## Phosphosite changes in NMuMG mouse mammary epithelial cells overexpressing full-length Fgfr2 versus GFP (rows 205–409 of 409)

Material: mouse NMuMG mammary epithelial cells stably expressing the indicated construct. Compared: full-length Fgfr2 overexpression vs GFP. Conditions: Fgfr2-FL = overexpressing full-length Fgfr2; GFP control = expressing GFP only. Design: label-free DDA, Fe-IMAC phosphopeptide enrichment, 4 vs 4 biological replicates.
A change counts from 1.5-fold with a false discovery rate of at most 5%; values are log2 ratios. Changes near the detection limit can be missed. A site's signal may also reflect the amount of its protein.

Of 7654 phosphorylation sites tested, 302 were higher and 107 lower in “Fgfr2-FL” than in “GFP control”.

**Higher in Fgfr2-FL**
Samhd1 T52 (Deoxynucleoside triphosphate triphosphohydrolase SAMHD1) [Q60710]: +0.9, 4/4 agree; Errfi1 S251 (ERBB receptor feedback inhibitor 1) [Q99JZ7]: +0.9, 4/4 agree; Uaca S280 (Uveal autoantigen with coiled-coil domains and ankyrin repeats) [Q8CGB3]: +0.9, 4/4 agree; Errfi1 S301 (ERBB receptor feedback inhibitor 1) [Q99JZ7]: +0.9, 4/4 agree; Blnk S319 (B-cell linker protein) [Q9QUN3]: +0.9, 4/4 agree; Map2 S1783 (Microtubule-associated protein 2) [P20357]: +0.9, 4/4 agree; Clip1 S203 (CAP-Gly domain-containing linker protein 1) [Q922J3]: +0.9, 4/4 agree; Epb41l1 S544 (Band 4.1-like protein 1) [Q9Z2H5]: +0.9, 4/4 agree; Ap3d1 S9 (AP-3 complex subunit delta-1) [O54774]: +0.9, 3/3 agree; Sh3pxd2a S546 (SH3 and PX domain-containing protein 2A) [O89032]: +0.9, 4/4 agree; Nedd4l S504 (E3 ubiquitin-protein ligase NEDD4-like) [Q8CFI0]: +0.9, 4/4 agree; Pde8a S452 (High affinity cAMP-specific and IBMX-insensitive 3',5'-cyclic phosphodiesterase 8A) [O88502]: +0.9, 4/4 agree; Sh3pxd2b S769 (SH3 and PX domain-containing protein 2B) [A2AAY5]: +0.9, 4/4 agree; Ctnnd1 S320 (Catenin delta-1) [P30999]: +0.9, 4/4 agree; Ptk2 S910 (Focal adhesion kinase 1) [P34152]: +0.9, 4/4 agree; Marcksl1 S93 (MARCKS-related protein) [P28667]: +0.9, 4/4 agree; Q3UE31 S362 (Uncharacterized protein KIAA0930 homolog): +0.9, 4/4 agree.
Tmsb4x S8 (Thymosin beta-4) [P20065]: +0.9, 4/4 agree; Dock7 S182 (Dedicator of cytokinesis protein 7) [Q8R1A4]: +0.9, 4/4 agree; Lrrk2 S910 (Leucine-rich repeat serine/threonine-protein kinase 2) [Q5S006]: +0.9, 4/4 agree; Pakap S348 (PALM2-AKAP2 fusion protein) [O54931]: +0.9, 4/4 agree; Pea15 S116 (Astrocytic phosphoprotein PEA-15) [Q62048]: +0.9, 4/4 agree; Tmcc3 S216 (Transmembrane and coiled-coil domain protein 3) [Q8R310]: +0.9, 4/4 agree; Bace1 S498 (Beta-secretase 1) [P56818]: +0.9, 4/4 agree; Cep170 S463 (Centrosomal protein of 170 kDa) [Q6A065]: +0.9, 4/4 agree; Tjp2 S1133 (Tight junction protein 2) [Q9Z0U1]: +0.9, 4/4 agree; Plxna4 S1629 (Plexin-A4) [Q80UG2]: +0.9, 3/3 agree; Iqsec1 S179 (IQ motif and SEC7 domain-containing protein 1) [Q8R0S2]: +0.9, 4/4 agree; Plcl1 T557 (Inactive phospholipase C-like protein 1) [Q3USB7]: +0.9, 4/4 agree; Peak1 S1206 (Inactive tyrosine-protein kinase PEAK1) [Q69Z38]: +0.9, 4/4 agree; Svil T811 (Supervillin) [Q8K4L3]: +0.9, 4/4 agree; Hdac6 S43 (Protein deacetylase HDAC6) [Q9Z2V5]: +0.9, 4/4 agree; Ptpn12 S673 (Tyrosine-protein phosphatase non-receptor type 12) [P35831]: +0.8, 4/4 agree; Crtc3 S62 (CREB-regulated transcription coactivator 3) [Q91X84]: +0.8, 4/4 agree.
Cavin1 Y310 (Caveolae-associated protein 1) [O54724]: +0.8, 4/4 agree; Plekhg5 S938 (Pleckstrin homology domain-containing family G member 5) [Q66T02]: +0.8, 4/4 agree; Rtn4 S105 (Reticulon-4) [Q99P72]: +0.8, 4/4 agree; Prkar2b S112 (cAMP-dependent protein kinase type II-beta regulatory subunit) [P31324]: +0.8, 4/4 agree; Sqstm1 S334 (Sequestosome-1) [Q64337]: +0.8, 4/4 agree; Peak1 S282 (Inactive tyrosine-protein kinase PEAK1) [Q69Z38]: +0.8, 4/4 agree; Svil S960 (Supervillin) [Q8K4L3]: +0.8, 4/4 agree; Septin9 S30 (Septin-9) [Q80UG5]: +0.8, 4/4 agree; Gja1 S296 (Gap junction alpha-1 protein) [P23242]: +0.8, 4/4 agree; Epb41l1 S782 (Band 4.1-like protein 1) [Q9Z2H5]: +0.8, 4/4 agree; Rai14 S516 (Ankycorbin) [Q9EP71]: +0.8, 4/4 agree; Blnk S129 (B-cell linker protein) [Q9QUN3]: +0.8, 4/4 agree; Abcc1 S878 (Multidrug resistance-associated protein 1) [O35379]: +0.8, 3/3 agree; Map2 S1791 (Microtubule-associated protein 2) [P20357]: +0.8, 4/4 agree; Pttg1ip Y171 (Pituitary tumor-transforming gene 1 protein-interacting protein) [Q8R143]: +0.8, 4/4 agree; Svil S632 (Supervillin) [Q8K4L3]: +0.8, 4/4 agree; Frmd4a S785 (FERM domain-containing protein 4A) [Q8BIE6]: +0.8, 3/3 agree.
Mast4 S2517 (Microtubule-associated serine/threonine-protein kinase 4) [Q811L6]: +0.8, 4/4 agree; Lrp1 S4524 (Prolow-density lipoprotein receptor-related protein 1) [Q91ZX7]: +0.8, 3/3 agree; Ifi202 S275 (Interferon-activable protein 202) [Q9R002]: +0.8, 4/4 agree; Nes S963 (Nestin) [Q6P5H2]: +0.8, 4/4 agree; Septin9 S85 (Septin-9) [Q80UG5]: +0.8, 4/4 agree; Adgrl3 S1485 (Adhesion G protein-coupled receptor L3) [Q80TS3]: +0.8, 4/4 agree; Fmr1 T462 (Fragile X messenger ribonucleoprotein 1) [P35922]: +0.8, 3/3 agree; Bin1 S332 (Myc box-dependent-interacting protein 1) [O08539]: +0.8, 4/4 agree; Khdc4 S569 (KH homology domain-containing protein 4) [Q3TCX3]: +0.8, 4/4 agree; Rab11fip5 S474 (Rab11 family-interacting protein 5) [Q8R361]: +0.8, 4/4 agree; Rab11fip5 S480 (Rab11 family-interacting protein 5) [Q8R361]: +0.8, 4/4 agree; Ppfibp1 S753 (Liprin-beta-1) [Q8C8U0]: +0.8, 4/4 agree; Samhd1 S49 (Deoxynucleoside triphosphate triphosphohydrolase SAMHD1) [Q60710]: +0.8, 4/4 agree; Septin7 S333 (Septin-7) [O55131]: +0.8, 4/4 agree; Nes S894 (Nestin) [Q6P5H2]: +0.8, 4/4 agree; Cdc42ep1 S207 (Cdc42 effector protein 1) [Q91W92]: +0.8, 4/4 agree; Pard3 Y1076 (Partitioning defective 3 homolog) [Q99NH2]: +0.8, 4/4 agree.
Scrib S821 (Protein scribble homolog) [Q80U72]: +0.8, 4/4 agree; Sema4b S816 (Semaphorin-4B) [Q62179]: +0.8, 4/4 agree; Peak1 S1239 (Inactive tyrosine-protein kinase PEAK1) [Q69Z38]: +0.8, 4/4 agree; Hmga2 S100 (High mobility group protein HMGI-C) [P52927]: +0.7, 4/4 agree; Cav1 S2 (Caveolin-1) [P49817]: +0.7, 4/4 agree; Ctnnd1 S352 (Catenin delta-1) [P30999]: +0.7, 4/4 agree; Add2 S530 (Beta-adducin) [Q9QYB8]: +0.7, 3/3 agree; Srgap3 S858 (SLIT-ROBO Rho GTPase-activating protein 3) [Q812A2]: +0.7, 4/4 agree; Pakap S995 (PALM2-AKAP2 fusion protein) [O54931]: +0.7, 4/4 agree; Cep170 S355 (Centrosomal protein of 170 kDa) [Q6A065]: +0.7, 4/4 agree; Hmga2 S44 (High mobility group protein HMGI-C) [P52927]: +0.7, 4/4 agree; Q3UE31 S324 (Uncharacterized protein KIAA0930 homolog): +0.7, 4/4 agree; Veph1 S430 (Ventricular zone-expressed PH domain-containing protein 1) [A1A535]: +0.7, 4/4 agree; Farp1 S427 (FERM, ARHGEF and pleckstrin domain-containing protein 1) [F8VPU2]: +0.7, 4/4 agree; Flna T2599 (Filamin-A) [Q8BTM8]: +0.7, 4/4 agree; Rbms1 S38 (RNA-binding motif, single-stranded-interacting protein 1) [Q91W59]: +0.7, 4/4 agree; Srgap3 S874 (SLIT-ROBO Rho GTPase-activating protein 3) [Q812A2]: +0.7, 4/4 agree.
Ppfibp1 S560 (Liprin-beta-1) [Q8C8U0]: +0.7, 4/4 agree; Sdcbp S6 (Syntenin-1) [O08992]: +0.7, 4/4 agree; Prkar2b S83 (cAMP-dependent protein kinase type II-beta regulatory subunit) [P31324]: +0.7, 4/4 agree; Nes S731 (Nestin) [Q6P5H2]: +0.7, 4/4 agree; Snx16 S70 (Sorting nexin-16) [Q8C080]: +0.7, 4/4 agree; Cdc42ep2 S145 (Cdc42 effector protein 2) [Q8JZX9]: +0.7, 4/4 agree; Myof S174 (Myoferlin) [Q69ZN7]: +0.7, 4/4 agree; Mprip S1015 (Myosin phosphatase Rho-interacting protein) [P97434]: +0.7, 4/4 agree; Eef1g T46 (Elongation factor 1-gamma) [Q9D8N0]: +0.7, 3/3 agree; Sh3pxd2b S528 (SH3 and PX domain-containing protein 2B) [A2AAY5]: +0.7, 4/4 agree; Chp1 T7 (Calcineurin B homologous protein 1) [P61022]: +0.7, 4/4 agree; Flna S1459 (Filamin-A) [Q8BTM8]: +0.7, 4/4 agree; Bnip3 S88 (BCL2/adenovirus E1B 19 kDa protein-interacting protein 3) [O55003]: +0.7, 4/4 agree; Erbin S1125 (Erbin) [Q80TH2]: +0.7, 4/4 agree; Axl Y860 (Tyrosine-protein kinase receptor UFO) [Q00993]: +0.7, 4/4 agree; Rab11fip5 S188 (Rab11 family-interacting protein 5) [Q8R361]: +0.7, 4/4 agree; Ctnnd1 S349 (Catenin delta-1) [P30999]: +0.7, 4/4 agree.
Ifi211 S158 (Interferon-activable protein 211) [P0DOV1]: +0.7, 4/4 agree; Ldlrap1 S14 (Low density lipoprotein receptor adapter protein 1) [Q8C142]: +0.7, 3/3 agree; Arhgef40 T1072 (Rho guanine nucleotide exchange factor 40) [Q3UPH7]: +0.7, 4/4 agree; Eepd1 S173 (Endonuclease/exonuclease/phosphatase family domain-containing protein 1) [Q3TGW2]: +0.7, 4/4 agree; Svil S241 (Supervillin) [Q8K4L3]: +0.7, 4/4 agree; Nes S169 (Nestin) [Q6P5H2]: +0.7, 4/4 agree; Farp1 S403 (FERM, ARHGEF and pleckstrin domain-containing protein 1) [F8VPU2]: +0.7, 4/4 agree; Cep170 S1155 (Centrosomal protein of 170 kDa) [Q6A065]: +0.6, 4/4 agree; Add2 S602 (Beta-adducin) [Q9QYB8]: +0.6, 4/4 agree; Ctnnd1 S346 (Catenin delta-1) [P30999]: +0.6, 4/4 agree; Svil S227 (Supervillin) [Q8K4L3]: +0.6, 4/4 agree; Mtmr1 S47 (Phosphatidylinositol-3-phosphate phosphatase MTMR1) [Q9Z2C4]: +0.6, 4/4 agree; Sik3 S1218 (Serine/threonine-protein kinase SIK3) [Q6P4S6]: +0.6, 4/4 agree; Plec S114 (Plectin) [Q9QXS1]: +0.6, 4/4 agree; Ctnnd1 S230 (Catenin delta-1) [P30999]: +0.6, 4/4 agree; Ctnnd1 T869 (Catenin delta-1) [P30999]: +0.6, 4/4 agree; Mvb12a S161 (Multivesicular body subunit 12A) [Q78HU3]: +0.6, 4/4 agree.
Cdh6 S786 (Cadherin-6) [P97326]: +0.6, 4/4 agree; Tns3 Y584 (Tensin-3) [Q5SSZ5]: +0.6, 4/4 agree; Ddx24 S80 (ATP-dependent RNA helicase DDX24) [Q9ESV0]: +0.6, 4/4 agree; Ripor1 S347 (Rho family-interacting cell polarization regulator 1) [Q68FE6]: +0.6, 4/4 agree; Syn1 S427 (Synapsin-1) [O88935]: +0.6, 4/4 agree; Rgs3 S712 (Regulator of G-protein signaling 3) [Q9DC04]: +0.6, 4/4 agree; Dvl1 S194 (Segment polarity protein dishevelled homolog DVL-1) [P51141]: +0.6, 4/4 agree; Pitpnm3 S907 (Membrane-associated phosphatidylinositol transfer protein 3) [Q3UHE1]: +0.6, 4/4 agree; Basp1 S169 (Brain acid soluble protein 1) [Q91XV3]: +0.6, 4/4 agree; Atxn3 S273 (Ataxin-3) [Q9CVD2]: +0.6, 4/4 agree; Prkar2b S85 (cAMP-dependent protein kinase type II-beta regulatory subunit) [P31324]: +0.6, 4/4 agree; Sik3 S914 (Serine/threonine-protein kinase SIK3) [Q6P4S6]: +0.6, 4/4 agree; Amotl2 S664 (Angiomotin-like protein 2) [Q8K371]: +0.6, 4/4 agree; Q3UE31 S304 (Uncharacterized protein KIAA0930 homolog): +0.6, 4/4 agree; Pakap S936 (PALM2-AKAP2 fusion protein) [O54931]: +0.6, 4/4 agree; Flna S1084 (Filamin-A) [Q8BTM8]: +0.6, 4/4 agree; Camk2d S330 (Calcium/calmodulin-dependent protein kinase type II subunit delta) [Q6PHZ2]: +0.6, 3/3 agree.
Hmga2 S104 (High mobility group protein HMGI-C) [P52927]: +0.6, 4/4 agree; Ptbp2 S308 (Polypyrimidine tract-binding protein 2) [Q91Z31]: +0.6, 4/4 agree; Sh3bp1 S535 (SH3 domain-binding protein 1) [P55194]: +0.6, 4/4 agree; Cep170 S1102 (Centrosomal protein of 170 kDa) [Q6A065]: +0.6, 4/4 agree; Poldip3 S127 (Polymerase delta-interacting protein 3) [Q8BG81]: +0.6, 4/4 agree; Rtkn S544 (Rhotekin) [Q8C6B2]: +0.6, 4/4 agree; Sipa1l1 S1564 (Signal-induced proliferation-associated 1-like protein 1) [Q8C0T5]: +0.6, 4/4 agree; Ctnnd1 S268 (Catenin delta-1) [P30999]: +0.6, 4/4 agree.

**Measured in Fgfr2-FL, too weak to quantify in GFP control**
Bclaf1 S759 (Bcl-2-associated transcription factor 1) [Q8K019]: 4/4 replicates; Pcnx3 S287 (Pecanex-like protein 3) [Q8VI59]: 4/4 replicates; Krt18 Y122 (Keratin, type I cytoskeletal 18) [P05784]: 4/4 replicates; Rps10 Y82 (Small ribosomal subunit protein eS10) [P63325]: 4/4 replicates; Erbin Y1283 (Erbin) [Q80TH2]: 4/4 replicates; Sdc4 Y197 (Syndecan-4) [O35988]: 4/4 replicates; Stxbp3 Y521 (Syntaxin-binding protein 3) [Q60770]: 4/4 replicates; Septin9 Y276 (Septin-9) [Q80UG5]: 4/4 replicates; Cdc42ep3 S144 (Cdc42 effector protein 3) [Q9CQC5]: 4/4 replicates; Gja1 Y247 (Gap junction alpha-1 protein) [P23242]: 4/4 replicates; Syncrip Y373 (Heterogeneous nuclear ribonucleoprotein Q) [Q7TMK9]: 4/4 replicates; Cttn Y228 (Src substrate cortactin) [Q60598]: 4/4 replicates; Hdlbp Y804 (Vigilin) [Q8VDJ3]: 4/4 replicates; Snd1 Y109 (Staphylococcal nuclease domain-containing protein 1) [Q78PY7]: 4/4 replicates; Kct2 Y257 (Keratinocyte-associated transmembrane protein 2) [Q8K201]: 4/4 replicates; Vim Y38 (Vimentin) [P20152]: 4/4 replicates; Rab2b Y3 (Ras-related protein Rab-2B) [P59279]: 4/4 replicates; Hgs Y286 (Hepatocyte growth factor-regulated tyrosine kinase substrate) [Q99LI8]: 4/4 replicates; Actr3 Y202 (Actin-related protein 3) [Q99JY9]: 4/4 replicates; Prdx1 Y10 (Peroxiredoxin-1) [P35700]: 4/4 replicates; Psmd10 Y138 (26S proteasome non-ATPase regulatory subunit 10) [Q9Z2X2]: 4/4 replicates; Impdh2 Y400 (Inosine-5'-monophosphate dehydrogenase 2) [P24547]: 4/4 replicates.

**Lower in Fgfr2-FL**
Cgn S445 (Cingulin) [P59242]: -0.7, 4/4 agree; Afdn S246 (Afadin) [Q9QZQ1]: -0.7, 4/4 agree; Itgb4 S1787 (Integrin beta-4) [A2A863]: -0.7, 4/4 agree; Itgb4 S1499 (Integrin beta-4) [A2A863]: -0.7, 2/2 agree; Tpx2 S486 (Targeting protein for Xklp2) [A2APB8]: -0.7, 4/4 agree; Mlf1 S34 (Myeloid leukemia factor 1) [Q9QWV4]: -0.7, 4/4 agree; Tle4 S208 (Transducin-like enhancer protein 4) [Q62441]: -0.7, 3/3 agree; Cdkn1a S78 (Cyclin-dependent kinase inhibitor 1) [P39689]: -0.7, 4/4 agree; Cgnl1 S252 (Cingulin-like protein 1) [Q6AW69]: -0.7, 2/2 agree; Plekha6 S933 (Pleckstrin homology domain-containing family A member 6) [Q7TQG1]: -0.7, 4/4 agree; Epb41l5 S348 (Band 4.1-like protein 5) [Q8BGS1]: -0.7, 4/4 agree; Cgn S1163 and/or S1164 (Cingulin) [P59242]: -0.7, 4/4 agree; Bmp2k S908 (BMP-2-inducible protein kinase) [Q91Z96]: -0.7, 4/4 agree; Tle4 S292 (Transducin-like enhancer protein 4) [Q62441]: -0.7, 3/3 agree; Scel S10 (Sciellin) [Q9EQG3]: -0.7, 4/4 agree; Polr1f T226 (DNA-directed RNA polymerase I subunit RPA43) [Q78WZ7]: -0.7, 4/4 agree; Pole T2020 (DNA polymerase epsilon catalytic subunit A) [Q9WVF7]: -0.6, 4/4 agree; Numa1 T1982 (Nuclear mitotic apparatus protein 1) [E9Q7G0]: -0.6, 4/4 agree; Itgb4 S1454 (Integrin beta-4) [A2A863]: -0.6, 4/4 agree.
Vrk3 S59 (Serine/threonine-protein kinase VRK3) [Q8K3G5]: -0.6, 2/2 agree; Rpl14 S139 (Large ribosomal subunit protein eL14) [Q9CR57]: -0.6, 4/4 agree; Rfc1 S266 (Replication factor C subunit 1) [P35601]: -0.6, 4/4 agree; Rhpn2 S654 (Rhophilin-2) [Q8BWR8]: -0.6, 4/4 agree; Lactb2 T279 (Endoribonuclease LACTB2) [Q99KR3]: -0.6, 3/3 agree; Epb41l5 S366 (Band 4.1-like protein 5) [Q8BGS1]: -0.6, 4/4 agree; Nifk S304 (MKI67 FHA domain-interacting nucleolar phosphoprotein) [Q91VE6]: -0.6, 4/4 agree; Abi1 S222 (Abl interactor 1) [Q8CBW3]: -0.6, 4/4 agree; Cd2ap S510 (CD2-associated protein) [Q9JLQ0]: -0.6, 4/4 agree; Gprc5a S303 (Retinoic acid-induced protein 3) [Q8BHL4]: -0.6, 4/4 agree; Ablim1 S723 (Actin-binding LIM protein 1) [Q8K4G5]: -0.6, 3/3 agree; Casp8ap2 S951 (CASP8-associated protein 2) [Q9WUF3]: -0.6, 2/2 agree; Rsl1d1 T429 (Ribosomal L1 domain-containing protein 1) [Q8BVY0]: -0.6, 4/4 agree; Rb1 T367 (Retinoblastoma-associated protein) [P13405]: -0.6, 3/3 agree; Mybbp1a S1164 (Myb-binding protein 1A) [Q7TPV4]: -0.6, 4/4 agree; Phldb2 S203 (Pleckstrin homology-like domain family B member 2) [Q8K1N2]: -0.6, 4/4 agree; Cgnl1 S284 (Cingulin-like protein 1) [Q6AW69]: -0.6, 4/4 agree; Nbn S433 (Nibrin) [Q9R207]: -0.6, 4/4 agree; Fam111a S59 (Serine protease FAM111A) [Q9D2L9]: -0.6, 4/4 agree.
Cdc20 T106 (Cell division cycle protein 20 homolog) [Q9JJ66]: -0.6, 4/4 agree.